**Phospholipase A2 (Pla2g2d), Rattus norvegicus**

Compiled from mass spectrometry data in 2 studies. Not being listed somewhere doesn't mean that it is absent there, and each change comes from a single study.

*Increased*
* lung tissue of rats; 24 h after oleic acid vs before treatment: quantified only in 24 h OA (n=3)

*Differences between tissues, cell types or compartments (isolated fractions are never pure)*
* femoral bone tissue of rats; defect callus with scaffold vs contralateral bone, non-diabetic rats, 21 days: 2.4x higher (n=4)
* femoral bone tissue of rats; defect callus with scaffold vs contralateral bone, diabetic rats, 21 days: 3.8x higher (n=4)